== Mus musculus Homeobox protein TGIF2 (Tgif2) [Q8C0Y1] ==

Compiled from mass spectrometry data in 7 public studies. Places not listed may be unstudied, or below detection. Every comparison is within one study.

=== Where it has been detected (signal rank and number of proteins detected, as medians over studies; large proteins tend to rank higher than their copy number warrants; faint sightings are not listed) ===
* neural progenitor cells	rank 3200 of 6300 (1 study)
* embryonic fibroblasts	rank 4800 of 6900 (1 study)

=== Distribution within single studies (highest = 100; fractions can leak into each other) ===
* fractions of neural stem cells: nucleus 100, whole 53, cytosol 19

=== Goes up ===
* primary CD4+ T cells from mice transduced with an empty vector; CD3/CD28 activation for 24 h vs non-stimulated, empty vector: 2x (n=4)
* primary CD4+ T cells from mice transduced with an empty vector; CD3/CD28 activation for 48 h vs non-stimulated, empty vector: 1.6x (n=4)
* CD8+ T cells from wild-type mice; CD3/CD28 stimulation for 48 h vs not stimulated, Foxk1 knockout: 1.7x (n=4)
* chromatin purified by SPACE from 46C mouse embryonic stem cells; 2i + LIF medium vs serum + LIF medium: 1.9x (n=2)

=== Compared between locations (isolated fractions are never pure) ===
* mouse neural stem cells; nucleus vs whole cell input: 1.7x higher (n=4)
* mouse neural stem cells; nucleus vs cytosol: 4.8x higher (n=4)

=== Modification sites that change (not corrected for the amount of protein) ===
* S153 phosphorylation (Q8C0Y1): mouse embryonic stem cells (E14TG2a) differentiated towards epiblast-like cells; 5 min of epiblast-like cell induction vs untreated: 3.6x higher (n=4)
* S153 phosphorylation (Q8C0Y1): mouse embryonic stem cells (E14TG2a) differentiated towards epiblast-like cells; 30 min of epiblast-like cell induction vs untreated: 4.1x higher (n=4)